## XPT1 (Xanthine phosphoribosyltransferase 1), Saccharomyces cerevisiae [P47165]

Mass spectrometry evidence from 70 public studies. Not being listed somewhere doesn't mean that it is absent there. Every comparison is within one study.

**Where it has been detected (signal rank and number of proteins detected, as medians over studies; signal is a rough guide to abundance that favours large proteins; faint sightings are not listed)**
cultured cells: no. 1100 of 3400 (64 studies, middle half 950 to 1400)
colonies: no. 950 of 2500 (1 study)
meiotic cells: no. 1100 of 2600 (1 study)

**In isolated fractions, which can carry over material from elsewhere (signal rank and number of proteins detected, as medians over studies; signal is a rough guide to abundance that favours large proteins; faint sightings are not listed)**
cultured cells, nucleus: no. 930 of 3300 (1 study)

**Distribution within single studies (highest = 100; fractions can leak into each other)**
fractions of cultured cells: cytosol 100, 3,000 g pellet 18, 6,000 g pellet 15, 1,000 g pellet 13, down to 24,000 g pellet 9

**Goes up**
37 °C for 60 min vs 25 °C, Hsf1-depleted Msn2/4-deleted cells [Saccharomyces cerevisiae cells]: 1.9× (n=3)
desiccated and rehydrated soluble fraction vs total lysate [clarified lysate of Saccharomyces cerevisiae BY4742 cells from log-phase culture]: 2.6× (n=3)

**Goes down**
tunicamycin (4 h) vs untreated [wild-type Saccharomyces cerevisiae cells grown in SCD medium]: 1.5× (n=4)
Hsf1 depletion with Msn2/Msn4 deletion vs wild type, at 42 °C for 60 min [Saccharomyces cerevisiae cells]: 3.8× (n=3)

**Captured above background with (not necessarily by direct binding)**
HA-PUB1 WT pull-down vs background control pull-down [anti-HA pull-downs from Saccharomyces cerevisiae cell lysates]: 10× (n=5)
HA-PUB1 mutant N pull-down vs background control pull-down [anti-HA pull-downs from Saccharomyces cerevisiae cell lysates]: 4.8× (n=5)
Hsp78-GFP pull-down vs control pull-down, both in rho0 cells [anti-GFP pull-downs from Saccharomyces cerevisiae rho0 cells lacking mitochondrial DNA grown in galactose medium]: quantified only in rho0 Hsp78-GFP (n=4)